# Mycobacterium tuberculosis nrdE (Ribonucleoside-diphosphate reductase subunit alpha) [P9WH75]

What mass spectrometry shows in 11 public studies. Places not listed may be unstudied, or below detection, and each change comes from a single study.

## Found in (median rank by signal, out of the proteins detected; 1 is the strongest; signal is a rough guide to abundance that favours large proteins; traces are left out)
cultured cells [no. 200 of 2000 (11 studies, middle half 140 to 290)]

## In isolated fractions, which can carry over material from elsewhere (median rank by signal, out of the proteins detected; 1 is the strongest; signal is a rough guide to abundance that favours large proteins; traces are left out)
cultured cells, culture medium [no. 53 of 780 (1 study)]

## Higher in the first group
corramycin (0.125x MIC, 5 d) vs DMSO — Mycobacterium tuberculosis H37Ra cells grown in 7H9 medium with OADC — 1.7x (n=4)

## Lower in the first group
acid stress pH 4.5 vs pH 6.5 — cell lysate of Mycobacterium tuberculosis clinical isolate S169 cultures — 1.7x (n=3)